Small molecules identified in cooked baby lima beans (Phaseolus lunatus)

Dry baby lima beans were cooked, then extracted with ethanol and profiled by reversed-phase LC-MS/MS in positive ion mode. Compounds were named by matching fragment spectra to libraries, so only a few can be named.

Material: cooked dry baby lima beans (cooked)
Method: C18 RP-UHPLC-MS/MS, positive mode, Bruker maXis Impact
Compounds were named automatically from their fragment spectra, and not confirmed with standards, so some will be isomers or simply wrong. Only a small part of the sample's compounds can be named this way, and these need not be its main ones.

12-Hydroxyjasmonic acid
Jasmonic acid
Phenylalanine
Trigonelline
Tryptophan

Trigonelline, a methylated nicotinic acid common in legume seeds, was matched, as were jasmonic acid and its hydroxylated form, plant signalling compounds.